Title: Spaca5 (Sperm acrosome-associated protein 5) in Mus musculus

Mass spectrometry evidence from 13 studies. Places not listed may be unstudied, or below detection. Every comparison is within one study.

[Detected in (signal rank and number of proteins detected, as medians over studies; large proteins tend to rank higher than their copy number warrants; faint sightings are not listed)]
- sperm — rank 170 of 4200 (3 studies, 140 to 920)
- testis — rank 2500 of 5500 (4 studies, 2000 to 3800)
- round spermatids — rank 3000 of 6100 (2 studies, 1900 to 4100)
- adipose tissue — rank 3300 of 6500 (1 study)
- epididymal white adipose tissue — rank 3100 of 4400 (1 study)

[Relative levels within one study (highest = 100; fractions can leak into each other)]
- kidney 100, liver 43, brain 37

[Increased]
- sorted male germ cells from mouse testis; round spermatids vs late diplotene spermatocytes: quantified only in Round spermatids (n=3)

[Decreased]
- sperm from the cauda epididymis of 8-week-old male mice; Tmem232 knockout vs wild type: 2.5x (n=3)
- testes of adult mice; Mov10l1 conditional knockout vs littermate control: 9x (n=5)

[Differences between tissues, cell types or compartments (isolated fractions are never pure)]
- Mus musculus; kidney vs brain: 2.7x higher (n=2)